Title: Oryctolagus cuniculus ADAR Adenosine deaminase RNA specific

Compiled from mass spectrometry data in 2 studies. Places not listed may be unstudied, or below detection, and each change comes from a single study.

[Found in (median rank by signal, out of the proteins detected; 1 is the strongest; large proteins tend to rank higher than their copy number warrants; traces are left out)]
heart left ventricle | rank 590 of 4300 (1 study)
liver (Oryctolagus cuniculus with Rabbit haemorrhagic disease virus) | rank 620 of 1200 (1 study)
liver | rank 660 of 1100 (1 study)